Title: UPF0056 inner membrane protein (BT_4504), Bacteroides thetaiotaomicron [Q89Z73]

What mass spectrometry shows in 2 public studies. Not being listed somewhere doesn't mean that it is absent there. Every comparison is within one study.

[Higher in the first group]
- rokA (glucokinase) deletion vs wild type — whole cells of Bacteroides thetaiotaomicron VPI-5482 — quantified only in Δglk (n=5)
- rokA deletion in ppGpp0 background vs ppGpp0 alone — whole cells of Bacteroides thetaiotaomicron VPI-5482 — quantified only in Δglk ppGpp0 (n=6)

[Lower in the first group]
- bamH deletion vs wild type — total membrane fraction of Bacteroides thetaiotaomicron VPI-5482 cultured anaerobically in rich medium — 1.7× (n=3)